## Tetratricopeptide repeat protein 33 (TTC33), Homo sapiens

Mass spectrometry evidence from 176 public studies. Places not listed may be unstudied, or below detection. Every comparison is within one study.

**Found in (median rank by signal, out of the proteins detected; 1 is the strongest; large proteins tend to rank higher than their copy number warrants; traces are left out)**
- JJN-3 cells; no. 2100 of 8400 (1 study)
- neurons; no. 2100 of 5800 (1 study)
- RC-K8 cells; no. 2500 of 7800 (1 study)
- telencephalic organoids; no. 2200 of 5900 (1 study)
- HEK293 Flp-In cells; no. 2700 of 8400 (1 study)
- mammary xenograft tumor (Homo sapiens with Mus musculus); no. 2600 of 8100 (1 study)
- NCI-H929 cells; no. 2900 of 8500 (1 study)
- double-positive cells; no. 2400 of 5800 (1 study)
- Jurkat cells; no. 2600 of 6700 (12 studies, middle half 2200 to 3400)
- MelJuSo cells; no. 2900 of 6700 (1 study)
- Hs 578T cells; no. 2700 of 5500 (1 study)
- mobilized peripheral blood CD34+ cells; no. 3300 of 8300 (1 study)
- Flp-In 293 cells; no. 3200 of 7700 (1 study)
- soleus muscle; no. 2900 of 5800 (1 study)
- neural progenitor cells; no. 3300 of 6700 (2 studies, 2200 to 4400)
- Flp-In T-REx 293 cells; no. 3700 of 8300 (1 study)
- cervical squamous cell carcinoma cells; no. 3400 of 6300 (1 study)
- OCI-Ly1 cells; no. 3700 of 7900 (1 study)
- NCI-H2030 cells; no. 3800 of 7900 (1 study)
- cerebral organoids; no. 3600 of 7200 (2 studies, 2300 to 4900)
- MM.1S cells; no. 3800 of 7600 (2 studies, 3500 to 4100)
- skin-derived mast cells; no. 2800 of 4100 (1 study)
- OVCAR-8 cells; no. 3500 of 6300 (2 studies, 2600 to 4300)
- Kasumi-1 cells; no. 2900 of 4500 (1 study)
- RKO cells; no. 3700 of 7300 (3 studies, 2200 to 4800)
- QBI-293 cells; no. 3700 of 7000 (1 study)
- Ramos cells; no. 3700 of 6800 (1 study)
- A2780 cells; no. 3900 of 7300 (1 study)
- SK-N-BE(2)-C cells; no. 3100 of 4700 (1 study)
- LM2 cells; no. 3900 of 7400 (1 study)
- OCI-AML3 cells; no. 3000 of 4300 (1 study)
- NALM-6 cells; no. 4200 of 8100 (1 study)
- AMO-1 cells; no. 3400 of 5300 (1 study)
- HEK293T cells; no. 4000 of 7200 (16 studies, middle half 3100 to 4700)
- HAP1 cells; no. 4100 of 7600 (3 studies, 4000 to 4400)
- testis; no. 3600 of 5700 (1 study)
- leukemic stem/progenitor cells; no. 4200 of 7800 (1 study)
- AML cells; no. 3800 of 6300 (2 studies, 3000 to 4600)
- synovial membrane; no. 4000 of 7000 (1 study)
- T24 cells; no. 3600 of 5700 (1 study)
- LP-1 cells; no. 4300 of 8100 (1 study)
- cancer cell lines; no. 4100 of 7300 (1 study)
- embryonic stem cells; no. 4600 of 9300 (2 studies, 3900 to 5400)
- Huh7 cells; no. 4600 of 9000 (4 studies, 3600 to 5000)
- HaCaT cells (Homo sapiens with Human alphaherpesvirus 1); no. 3900 of 6600 (1 study)
- THP-1 cells; no. 4000 of 6500 (2 studies, 3800 to 4200)
- MIA PaCa-2 cells; no. 4100 of 7000 (1 study)
- A549-ACE2 cells; no. 3900 of 6300 (1 study)
- melanoma cells; no. 4300 of 7400 (1 study)
- HEK293T cells (Homo sapiens with Severe acute respiratory syndrome coronavirus 2); no. 3600 of 5200 (1 study)
- DAOY cells; no. 4200 of 7000 (1 study)
- MD55A3 cells; no. 4400 of 7700 (1 study)
- HEK293 cells; no. 4300 of 7300 (13 studies, middle half 3700 to 5000)
- lymphoma cell lines; no. 4900 of 9100 (1 study)
- SEM cells; no. 4600 of 8100 (1 study)
- SW480 cells; no. 4500 of 7900 (1 study)
- T-ALL cells; no. 4500 of 7500 (1 study)
- KM12SM cells; no. 4200 of 6700 (1 study)
- A549-ACE2 cells (Homo sapiens with Severe acute respiratory syndrome coronavirus 2); no. 4100 of 6300 (1 study)
- iPSC-derived microglia; no. 4200 of 6500 (1 study)
- HPAC cells; no. 4100 of 6100 (1 study)
- KM12C cells; no. 4300 of 6800 (1 study)
- LS180 cells; no. 5500 of 11000 (1 study)
- Calu-3 cells (Homo sapiens with Severe acute respiratory syndrome coronavirus 2); no. 4500 of 7400 (1 study)
- K562 cells; no. 4400 of 7100 (7 studies, 3200 to 5700)
- PL-21 cells; no. 4000 of 5700 (1 study)
- OPM-2 cells; no. 4800 of 8100 (1 study)
- SUM159PT cells; no. 4600 of 7200 (1 study)
- A549-hACE2 cells (Homo sapiens with Severe acute respiratory syndrome coronavirus 2); no. 4400 of 6700 (1 study)
- SW620 cells; no. 4800 of 7900 (1 study)
- A549-hACE2 cells; no. 4400 of 6700 (1 study)
- MAST109 cells; no. 5000 of 8700 (1 study)
- HT-1080 cells; no. 5100 of 8900 (1 study)
- MCF-7 cells; no. 4600 of 7300 (4 studies, 3500 to 5700)
- SK-MEL-28 cells; no. 5700 of 11000 (1 study)
- embryoid bodies; no. 4700 of 7200 (1 study)
- KBM-7 cells; no. 4800 of 7500 (1 study)
- A549 cells; no. 4900 of 7700 (6 studies, 2500 to 5400)
- MV4-11 cells; no. 4800 of 7400 (1 study)
- HMC3 cells; no. 5000 of 8200 (1 study)
- peripheral blood mononuclear cells; no. 4600 of 6600 (1 study)
- K029A cells; no. 4600 of 6600 (1 study)
- MDA-MB-468 cells; no. 5300 of 8800 (2 studies, 4700 to 5900)
- iPSC-derived neurons; no. 5100 of 8200 (2 studies, 4700 to 5600)
- KYSE-270 cells; no. 5200 of 8300 (1 study)
- Mast97 cells; no. 5300 of 8700 (1 study)
- HT-29 cells; no. 4700 of 6800 (1 study)
- SK-MEL-147 cells; no. 5200 of 8000 (1 study)
- MEL202 R625G-DEG cells; no. 5200 of 7900 (1 study)
- iPSC-derived neuronal cells; no. 5100 of 7600 (1 study)
- SNU-C5 cells; no. 5200 of 8000 (1 study)
- SNU-C5 cells (Homo sapiens with Escherichia coli); no. 5600 of 9100 (1 study)
- PC-3 cells; no. 5600 of 9000 (1 study)
- A549 cells (Homo sapiens with Influenza A virus); no. 5500 of 8600 (3 studies, 3700 to 5500)
- induced pluripotent stem cells; no. 5600 of 8400 (2 studies, 4700 to 6400)
- iPSC-derived retinal pigment epithelium; no. 5300 of 7600 (1 study)
- iPSC-derived cardiomyocytes; no. 6400 of 11000 (1 study)
- SK-MEL-2 cells; no. 5500 of 8000 (1 study)
- DLD-1 cells; no. 5900 of 9300 (2 studies, 5100 to 6700)
- iPSC-derived dopaminergic neurons; no. 5700 of 8800 (1 study)
- T-REx-293 cells; no. 5900 of 8900 (1 study)
- foreskin fibroblasts; no. 6000 of 9000 (1 study)
- Merkel cell carcinoma xenograft tumor (Homo sapiens with Mus musculus); no. 6500 of 11000 (1 study)
- prostate cancer cells; no. 6200 of 9600 (1 study)
- HepG2 cells; no. 5900 of 8500 (3 studies, 2600 to 6600)
- KCNR cells; no. 6000 of 8700 (1 study)
- A375 cells; no. 6200 of 9000 (1 study)
- MDA-MB-231 cells; no. 6400 of 9300 (2 studies, 6300 to 6400)
- 1321N1 cells; no. 7100 of 11000 (1 study)
- HCT116 cells; no. 6800 of 9900 (2 studies, 6200 to 7500)

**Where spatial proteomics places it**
- nucleus; NCI-H1568 cells, NCI-H1975 cells, NCI-H2009 cells, NCI-H727 cells
- endoplasmic reticulum; iNeurons

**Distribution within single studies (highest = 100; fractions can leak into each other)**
- haematopoietic and lymphoid cancer cell lines 100, esophagus cancer cell lines 74, prostate cancer cell lines 72, kidney cancer cell lines 69, down to thyroid cancer cells 31
- HCC70 cells 100, HCC1569 cells 98, MCF7 cells 65, HCC1187 cells 64, down to BT-549 cells 43
- CAL-51 cells 100, MDA-MB-157 cells 72, HCC1143 cells 68, SUM149PT cells 52, down to HCC38 cells 40
- HCC1599 cells 100, MDA-MB-468 cells 93, HCC2157 cells 89, HCC1937 cells 76, down to BT-549 cells 51
- RKO cells 100, induced pluripotent stem cells 30, HT-29 cells 28
- embryoid bodies 100, embryonic stem cells 59, foreskin fibroblasts 46
- MOLT-3 cells 100, REH cells 97, DND-41 cells 97, Jurkat cells 96, down to SEM cells 37
- Jurkat cells 100, HEK293T cells 28, SK-N-AS cells 10, CAL-33 cells 8
- Jurkat cells 100, NCI-H2030 cells 86, SK-MEL-147 cells 38, SK-MEL-2 cells 32, down to BLM cells 7
- fractions of neural stem cells: cytosol 100, whole 78, nucleus 38

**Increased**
- CR-1-31-B (10 nM, 36 h) vs DMSO — human A375 melanoma cells — 1.7× (n=4)
- 14 days of differentiation (PBS) vs undifferentiated — human neural stem cells differentiated in culture for 14 days vs human neural stem cells in culture — 1.6× (n=3)
- embryoid bodies vs iPSCs — embryoid bodies differentiated from human hi12 iPSCs vs human hi12 induced pluripotent stem cells — 1.7× (n=3)
- embryoid body differentiation vs undifferentiated stem cells — embryoid bodies differentiated from human H9 embryonic stem cells vs human H9 embryonic stem cells — 1.7× (n=3)
- AAV5 triple transfection (72 h) vs mock transfection — human FreeStyle 293-F (HEK293) suspension cells — 2.4× (n=3)
- E326K GCase overexpression vs empty vector — human Flp-In T-REx HEK293 cells inducibly expressing V5-FLAG-tagged GCase or empty vector — 1.3× (n=2)
- L444P GCase overexpression vs empty vector — human Flp-In T-REx HEK293 cells inducibly expressing V5-FLAG-tagged GCase or empty vector — 1.4× (n=2)
- MG132 vs DMSO in complete medium — human HEK293T cells — 1.7× (n=4)
- MLN4924 vs DMSO in complete medium — human HEK293T cells — 1.6× (n=4)
- MG132 vs DMSO in cysteine-free medium — human HEK293T cells — 1.8× (n=4)
- MVA infection with cytosine arabinoside (18 h) vs mock-infected — human HFFF-TERT telomerase-immortalised foreskin fibroblasts — 1.8× (n=2)
- DMAG-17 (3 days) vs untreated — proliferative early-passage human IMR90 lung fibroblasts — 1.6× (n=3)
- replicative senescent vs proliferative cells — human IMR90 lung fibroblasts — 1.7× (n=4)
- 8 uM Bortezomib (4 h) vs untreated, senescent cells — human IMR90 lung fibroblasts — 1.5× (n=4)
- day 2 vs day 0 of neuronal differentiation — H9 human embryonic stem cells differentiating into induced neurons by NGN2 induction — 1.3× (n=2)
- day 4 vs day 0 of neuronal differentiation — H9 human embryonic stem cells differentiating into induced neurons by NGN2 induction — 1.9× (n=2)
- day 6 vs day 0 of neuronal differentiation — H9 human embryonic stem cells differentiating into induced neurons by NGN2 induction — 1.9× (n=2)
- day 8 vs day 0 of neuronal differentiation — H9 human embryonic stem cells differentiating into induced neurons by NGN2 induction — 2× (n=2); this study has 2 more such comparisons
- iPSC 201B7 vs parental dermal fibroblasts — human induced pluripotent stem cells 201B7 vs human dermal fibroblasts HDF1388 in culture — 3.4× (n=3)
- day 3 of neuronal differentiation vs undifferentiated iPSCs — human KOLF2.1J iPSCs differentiated into neurons in culture — 1.9× (n=5)
- day 10 of neuronal differentiation vs undifferentiated iPSCs — human KOLF2.1J iPSCs differentiated into neurons in culture — 1.9× (n=5)
- day 14 of neuronal differentiation vs undifferentiated iPSCs — human KOLF2.1J iPSCs differentiated into neurons in culture — 1.8× (n=5)
- day 21 of neuronal differentiation vs undifferentiated iPSCs — human KOLF2.1J iPSCs differentiated into neurons in culture — 1.6× (n=5)
- HSV-1 (MOI 1, 5 days) vs mock infection — human iPSC-derived (KOLF2.1J) neurons differentiated for 21 days — 1.7× (n=3)
- RMC-7977 (168 h) vs DMSO — human PANC-1 pancreatic cancer cells — 2.2× (n=3)
- 5 uM brequinar (24 h) vs DMSO — human PaTu-8902 pancreatic cancer cells — 1.4× (n=3)
- 5 uM brequinar (7 days) vs DMSO — human PaTu-8902 pancreatic cancer cells — 1.4× (n=3)
- 5 uM brequinar (24 h) vs DMSO — human PaTu-8988T pancreatic cancer cells — 1.3× (n=3)
- signet ring carcinoma cells vs non-cancerous epithelial cells — laser-microdissected cells from formalin-fixed prostate tissue of a patient with signet ring cell carcinoma — 4.7× (n=3)
- 4 days vs 0 min of differentiation — human pluripotent stem cells differentiating into cerebral organoids — 1.4× (n=4)
- 8 days vs 0 min of differentiation — human pluripotent stem cells differentiating into cerebral organoids — 1.6× (n=4)

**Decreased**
- 6 Gy irradiation (48 h) vs untreated, in PBRM1 knockout cells — human 1BR3-hTERT immortalized fibroblasts — 1.4× (n=2)
- vemurafenib (24 h) vs untreated — human A375 melanoma cells — quantified only in untreated (n=3)
- BRAF-inhibitor-resistant A375R vs parental A375, both DMSO-treated — BRAF-inhibitor-resistant human A375R melanoma cells selected with PLX4032 vs human A375 melanoma cells — 1.9× (n=4)
- bleomycin (60 ug/mL, 72 h) vs DMSO control — human A549 lung adenocarcinoma cells — 1.7× (n=5)
- TGS1 knockdown vs control shRNA — human acute myeloid leukaemia cells — 1.5× (n=3)
- triple-negative breast tumor vs matched adjacent non-tumor tissue — surgically resected breast tissue from patients with triple-negative breast cancer — 1.9× (n=9)
- tazemetostat vs DMSO, wild-type HIV-1 infection — human CD4+ T cells infected in vitro with wild-type HIV-1 — 2.1× (n=6)
- YRDC knockdown vs control knockdown, both in high threonine medium — human GSC456 glioblastoma stem cells — 1.6× (n=4)
- TIMMDC1 knockout vs wild type — human HEK293T cells — 1.6× (n=3)
- ATG12 knockout vs wild type — day-12 induced neurons derived from human H9 embryonic stem cells — 1.4× (n=3)
- iPSC-derived endothelial cells (day 21) vs undifferentiated iPSCs — human iPSC-derived endothelial cells vs human induced pluripotent stem cells — 4.6× (n=3)
- day 5 vs day 3 of doxycycline-induced NGN3 differentiation — human NGN3-inducible iPSC-derived neurons (NGN3m line) differentiated in culture — quantified only in Day 3 (n=3)
- day 13 of differentiation vs day 0 iPSCs — human Ff-I01 iPSCs differentiated into hepatocyte-like cells in 2D culture — 2.1× (n=3)
- day 21 of differentiation vs day 0 iPSCs — human Ff-I01 iPSCs differentiated into hepatocyte-like cells in 2D culture — 2.5× (n=3)
- radioresistant vs parental (radiosensitive) — human MDA-MB-231 triple-negative breast cancer cells — 4.4× (n=3)
- E14 (1 µM, 18 h) vs DMSO — human MM.1S multiple myeloma cells — 1.6× (n=4)
- IFN-γ (48 h) vs no IFN-γ, both with negative control siRNA — human NCI-H1944 lung adenocarcinoma cells — 1.3× (n=3)
- IFN-γ (48 h) vs no IFN-γ, both with PTP4A1 siRNA — human NCI-H1944 lung adenocarcinoma cells — 1.4× (n=3)
- day 120 vs day 40 in hSYN1::dTomato+ neurons — hSYN1::dTomato-positive cells FACS-sorted from telencephalic organoids grown from human H9 dual reporter stem cells — 1.5× (n=3)
- doxycycline-induced EWSR1-FLI1 knockdown vs untreated — human POE Ewing sarcoma cells with doxycycline-inducible EWSR1-FLI1 shRNA — 1.8× (n=3)
- ZNF217 knockout vs wild type — human RC-K8 lymphoma cell clones — 1.3× (n=4)
- 12 h after enzymatic dissociation vs undissociated monolayer — human induced pluripotent stem cell-derived retinal pigment epithelium monolayers — 1.3× (n=3)
- CDS2 knockout vs control sgRNA — human SK-MEL-2 melanoma cells — 2.3× (n=4)
- TBXT-inhibiting DARPin D4 vs control DARPin E3_5, both with non-targeting sgRNA — human UM-Chor1 chordoma cells expressing Cas9 — 1.7× (n=3)

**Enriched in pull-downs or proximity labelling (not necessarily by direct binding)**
- DHX15 pull-down vs control IgG — immunoprecipitates from cultured human cells carrying a control Renilla sgRNA — quantified only in DHX15 IP (n=3)
- TTC33-EGFP pull-down vs non-tagged control — anti-GFP pull-downs from human HEK293-derived cells — 610× (n=3)
- MBP-TTC33 pull-down vs empty-vector control — pull-downs from human HEK293 cells — quantified only in MBP-TTC33 (n=2)

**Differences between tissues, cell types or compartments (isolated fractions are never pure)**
- FOXJ1-positive vs FOXJ1-negative epithelium — laser-microdissected epithelial cells from human fallopian tube lesions and high-grade serous carcinoma — 2.2× higher (n=25)
- nucleus vs whole cell input — human neural stem cells — 1.9× lower (n=4)
- nucleus vs cytosol — human neural stem cells — 2.5× lower (n=4)
- RKO cells vs iPSCs — Homo sapiens — 3.3× higher (n=3)

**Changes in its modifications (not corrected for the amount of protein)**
- S197 phosphorylation (Q6PID6): MRTX1257 (24 h) vs DMSO — human NCI-H358 lung cancer cells — 1.4× higher (n=4)
- S197 phosphorylation (Q6PID6): cisplatin for 24 h vs untreated, V5-CT45 cells — human OVCAR5 ovarian cancer cells — 2.2× lower (n=4)
- S197 phosphorylation (Q6PID6): DYRK1B-SFB overexpression (doxycycline, 36 h) vs DYRK1B control line — human RPE1 epithelial cells — 1.4× lower (n=2)
- S197 phosphorylation (Q6PID6): 4 days vs 0 min of differentiation — human pluripotent stem cells differentiating into cerebral organoids — 1.5× higher (n=4)
- S197 phosphorylation (Q6PID6): 8 days vs 0 min of differentiation — human pluripotent stem cells differentiating into cerebral organoids — 1.8× higher (n=4)
- T194 phosphorylation (Q6PID6): 4 days vs 0 min of differentiation — human pluripotent stem cells differentiating into cerebral organoids — 1.6× higher (n=4)
- T194 phosphorylation (Q6PID6): 8 days vs 0 min of differentiation — human pluripotent stem cells differentiating into cerebral organoids — 1.9× higher (n=4)
- T251 phosphorylation (Q6PID6): MRTX1257 (24 h) vs DMSO — human MIA PaCa-2 pancreatic cancer cells — 1.5× higher (n=4)